Drosophila melanogaster Dmel\CG16995 – FI16842p1 [Q9VQA7]

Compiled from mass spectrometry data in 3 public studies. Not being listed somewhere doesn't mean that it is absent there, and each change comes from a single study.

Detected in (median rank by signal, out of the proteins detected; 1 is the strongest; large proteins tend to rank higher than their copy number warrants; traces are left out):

• midgut; no. 770 of 1400 (1 study)
• larva; no. 1600 of 5000 (1 study)
• prepupa; no. 2000 of 6900 (1 study)

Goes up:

• whole third instar Drosophila melanogaster larvae | POLγ exonuclease-deficient mtDNA mutator vs tamas wild-type control | 3.7× (n=4)